# ILF3 – Uncharacterized protein, Gallus gallus

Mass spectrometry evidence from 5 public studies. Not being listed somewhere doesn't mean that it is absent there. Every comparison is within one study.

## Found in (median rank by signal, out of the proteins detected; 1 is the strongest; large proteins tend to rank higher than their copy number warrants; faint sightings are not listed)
• bursa of Fabricius (Gallus gallus with Reticuloendotheliosis virus); rank 180 of 5600 (1 study)
• chondrogenic micromass culture; rank 260 of 5900 (1 study)
• midbrain; rank 350 of 5800 (1 study)
• embryonic fibroblasts; rank 500 of 2300 (1 study)

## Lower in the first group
• chondrogenic micromass cultures from chicken embryonic limb bud chondroprogenitor cells; day 15 vs day 1 of chondrogenic culture: 2.6-fold (n=3)

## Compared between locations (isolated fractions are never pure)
• Gallus gallus embryo cells; migrasomes (collagen) vs cell body: 2.2-fold lower (n=3)
• Gallus gallus embryo cells; migrasomes (trypsin) vs cell body: 2.2-fold lower (n=2)